# Carbonic anhydrase (LOC107905325) in Gossypium hirsutum [A0A1U8JAW6]

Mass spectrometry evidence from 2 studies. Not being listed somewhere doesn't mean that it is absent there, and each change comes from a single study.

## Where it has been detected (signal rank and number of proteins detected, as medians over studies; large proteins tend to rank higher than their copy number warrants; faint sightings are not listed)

  mature pollen: no. 39 of 4400 (1 study)
  pollen: no. 78 of 810 (1 study)
  pollen, binucleate microspore stage: no. 240 of 4500 (1 study)
  anther: no. 1800 of 3100 (1 study)